hisC, Histidinol-phosphate aminotransferase in Zymomonas mobilis

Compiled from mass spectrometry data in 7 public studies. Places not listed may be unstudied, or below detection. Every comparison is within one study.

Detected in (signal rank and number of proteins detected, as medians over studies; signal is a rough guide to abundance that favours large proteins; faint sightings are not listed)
• cultured cells [#270 of 1500 (7 studies, 180 to 360)]

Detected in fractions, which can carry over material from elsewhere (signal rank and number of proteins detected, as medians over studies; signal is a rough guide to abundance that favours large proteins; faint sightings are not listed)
• cultured cells, culture medium [#230 of 1200 (1 study)]

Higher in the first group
• Zymomonas mobilis ZM4 cultures grown anaerobically | 100% hydrolysate vs minimal medium | 1.7× (n=3)

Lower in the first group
• extracellular fraction (culture supernatant) of Zymomonas mobilis ZM4 expressing Caulobacter crescentus glycosyl hydrolase GH3 | cellobiose-adapted growth vs glucose growth | 1.5× (n=3)
• Zymomonas mobilis ZM4 cells grown in minimal medium with glucose vs Zymomonas mobilis ZM4 cells grown in rich medium with glucose | minimal vs rich medium, anaerobic, growth phase | 1.5× (n=3)
• Zymomonas mobilis ZM4 cells grown in minimal medium with glucose vs Zymomonas mobilis ZM4 cells grown in rich medium with glucose | minimal vs rich medium, anaerobic, stationary phase | 2× (n=3)